## Callithrix jacchus Maillard deglycase (PARK7)

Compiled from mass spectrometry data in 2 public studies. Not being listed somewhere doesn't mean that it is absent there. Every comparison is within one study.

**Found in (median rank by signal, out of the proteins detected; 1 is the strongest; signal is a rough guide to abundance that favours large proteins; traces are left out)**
* testis	rank 97 of 2500 (1 study)
* testicular peritubular cells	rank 450 of 2200 (1 study)

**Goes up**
* immortalized marmoset testicular peritubular cells (iMKTPC) in culture; bleomycin (25 µg/ml, 24 h, analysed after 10 days) vs DMSO vehicle: 1.5-fold (n=4)